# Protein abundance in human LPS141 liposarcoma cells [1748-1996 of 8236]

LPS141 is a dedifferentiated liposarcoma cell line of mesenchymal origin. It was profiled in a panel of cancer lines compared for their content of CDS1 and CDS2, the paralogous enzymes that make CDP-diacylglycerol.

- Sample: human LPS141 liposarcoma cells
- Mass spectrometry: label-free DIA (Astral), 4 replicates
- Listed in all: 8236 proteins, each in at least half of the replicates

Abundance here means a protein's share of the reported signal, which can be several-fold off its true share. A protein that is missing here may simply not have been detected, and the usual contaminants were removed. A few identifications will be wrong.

1748. ITGA6 Integrin alpha-6: 77 ppm
1749. RANBP2 E3 SUMO-protein ligase RanBP2: 77 ppm
1750. EXOSC7 Exosome complex component RRP42: 77 ppm
1751. NIFK MKI67 FHA domain-interacting nucleolar phosphoprotein: 77 ppm
1752. CDC23 Cell division cycle protein 23 homolog: 77 ppm
1753. CPOX Oxygen-dependent coproporphyrinogen-III oxidase, mitochondrial: 77 ppm
1754. PRKCA Protein kinase C alpha type: 77 ppm
1755. SH3GL2 Endophilin-A1: 77 ppm
1756. NOP10 H/ACA ribonucleoprotein complex subunit 3: 77 ppm
1757. ARPP19 cAMP-regulated phosphoprotein 19: 77 ppm
1758. RFC2 Replication factor C subunit 2: 77 ppm
1759. VPS26A Vacuolar protein sorting-associated protein 26A: 77 ppm
1760. CSNK2A1 Casein kinase II subunit alpha: 76 ppm
1761. C2CD4A C2 calcium-dependent domain-containing protein 4A: 76 ppm, detected in 2 of 4
1762. ASF1B Histone chaperone ASF1B: 76 ppm
1763. DDX24 ATP-dependent RNA helicase DDX24: 76 ppm
1764. DNM1L Dynamin-1-like protein: 76 ppm
1765. PCYOX1 Prenylcysteine oxidase 1: 76 ppm
1766. RRAS2 Ras-related protein R-Ras2: 76 ppm
1767. SPTLC1 Serine palmitoyltransferase 1: 76 ppm
1768. COX5B Cytochrome c oxidase subunit 5B, mitochondrial: 76 ppm
1769. FAM114A2 Protein FAM114A2: 76 ppm
1770. UBR5 E3 ubiquitin-protein ligase UBR5: 76 ppm
1771. C8orf33 UPF0488 protein C8orf33: 76 ppm
1772. IRGQ Immunity-related GTPase family Q protein: 76 ppm
1773. SF3B4 Splicing factor 3B subunit 4: 76 ppm
1774. AK4 Adenylate kinase 4, mitochondrial: 76 ppm
1775. PWP1 Periodic tryptophan protein 1 homolog: 76 ppm
1776. XAB2 Pre-mRNA-splicing factor SYF1: 76 ppm
1777. ABHD14B Putative protein-lysine deacylase ABHD14B: 76 ppm
1778. PNPO Pyridoxine-5'-phosphate oxidase: 76 ppm
1779. TMEM70 Transmembrane protein 70, mitochondrial: 76 ppm
1780. CSTF1 Cleavage stimulation factor subunit 1: 75 ppm
1781. SIN3A Paired amphipathic helix protein Sin3a: 75 ppm
1782. KRAS GTPase KRas: 75 ppm
1783. H2BC13/H2BC5/H2BC14/… Histone H2B type 1-L: 75 ppm
1784. NUCKS1 Nuclear ubiquitous casein and cyclin-dependent kinase substrate 1: 75 ppm
1785. LSM2 U6 snRNA-associated Sm-like protein LSm2: 75 ppm
1786. FKBP9 Peptidyl-prolyl cis-trans isomerase FKBP9: 75 ppm
1787. PCYT1A Choline-phosphate cytidylyltransferase A: 75 ppm
1788. NOPCHAP1 NOP protein chaperone 1: 75 ppm
1789. MYL3/MYL1 Myosin light chain 3: 75 ppm
1790. UBE2G2 Ubiquitin-conjugating enzyme E2 G2: 75 ppm
1791. RBM12 RNA-binding protein 12: 75 ppm
1792. IGF2R Cation-independent mannose-6-phosphate receptor: 75 ppm
1793. RAI14 Ankycorbin: 75 ppm
1794. YIPF4 Protein YIPF4: 75 ppm
1795. CCAR1 Cell division cycle and apoptosis regulator protein 1: 75 ppm
1796. NUP37 Nucleoporin Nup37: 75 ppm
1797. FUBP3 Far upstream element-binding protein 3: 75 ppm
1798. TUBG1/TUBG2 Tubulin gamma-1 chain: 75 ppm
1799. RIDA 2-iminobutanoate/2-iminopropanoate deaminase: 74 ppm
1800. WDR3 WD repeat-containing protein 3: 74 ppm
1801. PPAT Amidophosphoribosyltransferase: 74 ppm
1802. GFUS GDP-L-fucose synthase: 74 ppm
1803. GALE UDP-glucose 4-epimerase: 74 ppm
1804. CSK Tyrosine-protein kinase CSK: 74 ppm
1805. CTSA Lysosomal protective protein: 74 ppm
1806. PYGM Glycogen phosphorylase, muscle form: 74 ppm
1807. TPM2 Tropomyosin beta chain: 74 ppm
1808. TMEM205 Transmembrane protein 205: 74 ppm
1809. PLS1 Plastin-1: 74 ppm
1810. MTAP S-methyl-5'-thioadenosine phosphorylase: 74 ppm
1811. MPST 3-mercaptopyruvate sulfurtransferase: 74 ppm
1812. DDX56 Probable ATP-dependent RNA helicase DDX56: 74 ppm
1813. CPSF3 Cleavage and polyadenylation specificity factor subunit 3: 74 ppm
1814. CNOT1 CCR4-NOT transcription complex subunit 1: 73 ppm
1815. DDRGK1 DDRGK domain-containing protein 1: 73 ppm
1816. TM9SF4 Transmembrane 9 superfamily member 4: 73 ppm
1817. TOR1AIP2 Torsin-1A-interacting protein 2: 73 ppm
1818. UTP3 Something about silencing protein 10: 73 ppm
1819. BMS1 Ribosome biogenesis protein BMS1 homolog: 73 ppm
1820. ERI3 ERI1 exoribonuclease 3: 73 ppm
1821. POLRMT DNA-directed RNA polymerase, mitochondrial: 73 ppm
1822. MRPS9 Small ribosomal subunit protein uS9m: 73 ppm
1823. CD276 CD276 antigen: 73 ppm
1824. GBA1 Lysosomal acid glucosylceramidase: 73 ppm
1825. PDS5B Sister chromatid cohesion protein PDS5 homolog B: 73 ppm
1826. TMED1 Transmembrane emp24 domain-containing protein 1: 73 ppm
1827. PAK1IP1 p21-activated protein kinase-interacting protein 1: 73 ppm
1828. ACSL4 Long-chain-fatty-acid--CoA ligase 4: 73 ppm
1829. SCAF4 SR-related and CTD-associated factor 4: 73 ppm
1830. GNA11 Guanine nucleotide-binding protein subunit alpha-11: 73 ppm
1831. NDUFAF4 NADH dehydrogenase [ubiquinone] 1 alpha subcomplex assembly factor 4: 73 ppm
1832. AFDN Afadin: 72 ppm
1833. MRPS18B Small ribosomal subunit protein mS40: 72 ppm
1834. KDM1A Lysine-specific histone demethylase 1A: 72 ppm
1835. EMC1 ER membrane protein complex subunit 1: 72 ppm
1836. TAX1BP3 Tax1-binding protein 3: 72 ppm
1837. TMEM214 Transmembrane protein 214: 72 ppm
1838. WDR77 Methylosome protein WDR77: 72 ppm
1839. CSTF3 Cleavage stimulation factor subunit 3: 72 ppm
1840. CAVIN3 Caveolae-associated protein 3: 72 ppm
1841. GFM1 Elongation factor G, mitochondrial: 72 ppm
1842. MRPS33 Small ribosomal subunit protein mS33: 72 ppm
1843. CIP2A Protein CIP2A: 72 ppm
1844. FMR1 Fragile X messenger ribonucleoprotein 1: 72 ppm
1845. EPB41L3 Band 4.1-like protein 3: 72 ppm
1846. OPA1 Dynamin-like GTPase OPA1, mitochondrial: 72 ppm
1847. FAM3C Protein FAM3C: 72 ppm
1848. RAP1GDS1 Rap1 GTPase-GDP dissociation stimulator 1: 72 ppm
1849. C9orf78 Splicing factor C9orf78: 72 ppm
1850. BYSL Bystin: 72 ppm
1851. ROCK1 Rho-associated protein kinase 1: 72 ppm
1852. CDH2 Cadherin-2: 71 ppm
1853. UBQLN2 Ubiquilin-2: 71 ppm
1854. STX12 Syntaxin-12: 71 ppm
1855. MORF4L2 Mortality factor 4-like protein 2: 71 ppm
1856. MARCKSL1 MARCKS-related protein: 71 ppm
1857. EIF2B5 Translation initiation factor eIF2B subunit epsilon: 71 ppm
1858. ZNF185 Zinc finger protein 185: 71 ppm
1859. RIOK1 Serine/threonine-protein kinase RIO1: 71 ppm
1860. DYNLT1 Dynein light chain Tctex-type 1: 71 ppm
1861. SDF2L1 Stromal cell-derived factor 2-like protein 1: 71 ppm
1862. GPX4 Phospholipid hydroperoxide glutathione peroxidase GPX4: 71 ppm
1863. ZFR Zinc finger RNA-binding protein: 71 ppm
1864. MTMR11 Myotubularin-related protein 11: 71 ppm, detected in 3 of 4
1865. UTP15 U3 small nucleolar RNA-associated protein 15 homolog: 71 ppm
1866. RAE1 mRNA export factor RAE1: 71 ppm
1867. USP39 Ubiquitin carboxyl-terminal hydrolase 39: 71 ppm
1868. PEX14 Peroxisomal membrane protein PEX14: 71 ppm
1869. YTHDC1 YTH domain-containing protein 1: 71 ppm
1870. POLR2H DNA-directed RNA polymerases I, II, and III subunit RPABC3: 71 ppm
1871. NUDT5 ADP-sugar pyrophosphatase: 70 ppm
1872. PPME1 Protein phosphatase methylesterase 1: 70 ppm
1873. HCCS Holocytochrome c-type synthase: 70 ppm
1874. ERGIC1 Endoplasmic reticulum-Golgi intermediate compartment protein 1: 70 ppm
1875. THOC2 THO complex subunit 2: 70 ppm
1876. POLDIP2 Polymerase delta-interacting protein 2: 70 ppm
1877. NUP205 Nuclear pore complex protein Nup205: 70 ppm
1878. YTHDF3 YTH domain-containing family protein 3: 70 ppm
1879. SCAF11 Protein SCAF11: 70 ppm
1880. AGL Glycogen debranching enzyme: 70 ppm
1881. HP1BP3 Heterochromatin protein 1-binding protein 3: 70 ppm
1882. XPNPEP1 Xaa-Pro aminopeptidase 1: 70 ppm
1883. CUL2 Cullin-2: 70 ppm
1884. PTK7 Inactive tyrosine-protein kinase 7: 70 ppm
1885. HBS1L HBS1-like protein: 70 ppm
1886. AKT1S1 Proline-rich AKT1 substrate 1: 70 ppm
1887. SON Protein SON: 70 ppm
1888. MVD Diphosphomevalonate decarboxylase: 70 ppm
1889. ITPA Inosine triphosphate pyrophosphatase: 70 ppm
1890. PPCS Phosphopantothenate--cysteine ligase: 69 ppm
1891. ATP6V1E1 V-type proton ATPase subunit E 1: 69 ppm
1892. MBD3 Methyl-CpG-binding domain protein 3: 69 ppm
1893. NOL7 U3 small nucleolar RNA-associated protein NOL7: 69 ppm
1894. MOGS Mannosyl-oligosaccharide glucosidase: 69 ppm
1895. PARD3 Partitioning defective 3 homolog: 69 ppm
1896. PELP1 Proline-, glutamic acid- and leucine-rich protein 1: 69 ppm
1897. PAFAH1B2 Platelet-activating factor acetylhydrolase IB subunit alpha2: 69 ppm
1898. EXOSC2 Exosome complex component RRP4: 69 ppm
1899. PRNP Major prion protein: 69 ppm
1900. ANXA4 Annexin A4: 69 ppm
1901. TNPO2 Transportin-2: 69 ppm
1902. ERLIN1 Erlin-1: 69 ppm
1903. RAB27A Ras-related protein Rab-27A: 69 ppm
1904. KRR1 KRR1 small subunit processome component homolog: 69 ppm
1905. SAFB2 Scaffold attachment factor B2: 69 ppm
1906. PPM1F Protein phosphatase 1F: 69 ppm
1907. APOBEC3C DNA dC->dU-editing enzyme APOBEC-3C: 68 ppm, detected in 3 of 4
1908. PFDN4 Prefoldin subunit 4: 68 ppm
1909. DDI2 Protein DDI1 homolog 2: 68 ppm
1910. RBM4 RNA-binding protein 4: 68 ppm
1911. NUCB2 Nucleobindin-2: 68 ppm
1912. CLTB Clathrin light chain B: 68 ppm
1913. CUL1 Cullin-1: 68 ppm
1914. SAMM50 Sorting and assembly machinery component 50 homolog: 68 ppm
1915. IRF3 Interferon regulatory factor 3: 68 ppm
1916. SMARCE1 SWI/SNF-related matrix-associated actin-dependent regulator of chromatin subfamily E member 1: 68 ppm
1917. POR NADPH--cytochrome P450 reductase: 68 ppm
1918. ARL2 ADP-ribosylation factor-like protein 2: 68 ppm
1919. NDUFS3 NADH dehydrogenase [ubiquinone] iron-sulfur protein 3, mitochondrial: 68 ppm
1920. PPP1R7 Protein phosphatase 1 regulatory subunit 7: 68 ppm
1921. ZC3H18 Zinc finger CCCH domain-containing protein 18: 68 ppm
1922. IDE Insulin-degrading enzyme: 67 ppm
1923. TOR1AIP1 Torsin-1A-interacting protein 1: 67 ppm
1924. GABARAP Gamma-aminobutyric acid receptor-associated protein: 67 ppm
1925. PTPN23 Tyrosine-protein phosphatase non-receptor type 23: 67 ppm
1926. LSM7 U6 snRNA-associated Sm-like protein LSm7: 67 ppm
1927. PREP Prolyl endopeptidase: 67 ppm
1928. RBMXL1 RNA binding motif protein, X-linked-like-1: 67 ppm
1929. MOB4 MOB-like protein phocein: 67 ppm
1930. CARS2 Probable cysteine--tRNA ligase, mitochondrial: 67 ppm
1931. NCEH1 Neutral cholesterol ester hydrolase 1: 67 ppm
1932. SLC25A13 Electrogenic aspartate/glutamate antiporter SLC25A13, mitochondrial: 67 ppm
1933. SRSF5 Serine/arginine-rich splicing factor 5: 67 ppm
1934. NIPSNAP2 Protein NipSnap homolog 2: 67 ppm
1935. HMOX2 Heme oxygenase 2: 67 ppm
1936. PIR Pirin: 67 ppm
1937. NDUFA6 NADH dehydrogenase [ubiquinone] 1 alpha subcomplex subunit 6: 67 ppm
1938. OXA1L Mitochondrial inner membrane protein OXA1L: 67 ppm
1939. FNDC3B Fibronectin type III domain-containing protein 3B: 67 ppm
1940. RAB34 Ras-related protein Rab-34: 67 ppm
1941. NUDT11/NUDT4/NUDT10/… Diphosphoinositol polyphosphate phosphohydrolase 3-beta: 66 ppm
1942. ABCF3 ATP-binding cassette sub-family F member 3: 66 ppm
1943. TNPO3 Transportin-3: 66 ppm
1944. ABI1 Abl interactor 1: 66 ppm
1945. SUCLA2 Succinate--CoA ligase [ADP-forming] subunit beta, mitochondrial: 66 ppm
1946. KIF2C Kinesin-like protein KIF2C: 66 ppm
1947. SH3KBP1 SH3 domain-containing kinase-binding protein 1: 66 ppm
1948. LIG1 DNA ligase 1: 66 ppm
1949. GIPC1 PDZ domain-containing protein GIPC1: 66 ppm
1950. DFFA DNA fragmentation factor subunit alpha: 66 ppm
1951. GTF2I General transcription factor II-I: 66 ppm
1952. AKAP8 A-kinase anchor protein 8: 66 ppm
1953. MRPL1 Large ribosomal subunit protein uL1m: 66 ppm
1954. XRCC1 DNA repair protein XRCC1: 66 ppm
1955. DNAJB2 DnaJ homolog subfamily B member 2: 66 ppm
1956. LANCL2 LanC-like protein 2: 66 ppm
1957. NAE1 NEDD8-activating enzyme E1 regulatory subunit: 66 ppm
1958. LSM12 Protein LSM12: 65 ppm
1959. WDR45B WD repeat domain phosphoinositide-interacting protein 3: 65 ppm
1960. RAB5A Ras-related protein Rab-5A: 65 ppm
1961. CDK11A/CDK11B Cyclin-dependent kinase 11A: 65 ppm
1962. PURB Transcriptional regulator protein Pur-beta: 65 ppm
1963. HMGN4 High mobility group nucleosome-binding domain-containing protein 4: 65 ppm
1964. MGLL Monoglyceride lipase: 65 ppm
1965. KPNA6 Importin subunit alpha-7: 65 ppm
1966. CDK2 Cyclin-dependent kinase 2: 65 ppm
1967. PDLIM4 PDZ and LIM domain protein 4: 65 ppm
1968. THOP1 Thimet oligopeptidase: 65 ppm
1969. EIF1AD Probable RNA-binding protein EIF1AD: 65 ppm
1970. TATDN1 Deoxyribonuclease TATDN1: 65 ppm
1971. RB1 Retinoblastoma-associated protein: 64 ppm
1972. FMNL1 Formin-like protein 1: 64 ppm
1973. SLC4A7 Sodium bicarbonate cotransporter 3: 64 ppm
1974. MTCH1 Mitochondrial carrier homolog 1: 64 ppm
1975. NOC4L Nucleolar complex protein 4 homolog: 64 ppm
1976. MRPS30 Large ribosomal subunit protein mL65: 64 ppm
1977. MLEC Malectin: 64 ppm
1978. EDC3 Enhancer of mRNA-decapping protein 3: 64 ppm
1979. ITGA2 Integrin alpha-2: 64 ppm
1980. EMC10 ER membrane protein complex subunit 10: 64 ppm
1981. NHLRC2 NHL repeat-containing protein 2: 64 ppm
1982. CDC45 Cell division control protein 45 homolog: 64 ppm
1983. PRRC2C Protein PRRC2C: 64 ppm
1984. LARP4 La-related protein 4: 64 ppm
1985. POLR1A DNA-directed RNA polymerase I subunit RPA1: 64 ppm
1986. VAMP7 Vesicle-associated membrane protein 7: 64 ppm
1987. NIT2 Omega-amidase NIT2: 64 ppm
1988. MRPS26 Small ribosomal subunit protein mS26: 64 ppm
1989. TJP2 Tight junction protein 2: 64 ppm
1990. ILVBL 2-hydroxyacyl-CoA lyase 2: 64 ppm
1991. OPA3 Optic atrophy 3 protein: 63 ppm
1992. QRICH1 Transcriptional regulator QRICH1: 63 ppm
1993. NOP53 Ribosome biogenesis protein NOP53: 63 ppm
1994. IVD Isovaleryl-CoA dehydrogenase, mitochondrial: 63 ppm
1995. NDUFA13 NADH dehydrogenase [ubiquinone] 1 alpha subcomplex subunit 13: 63 ppm
1996. DCTD Deoxycytidylate deaminase: 63 ppm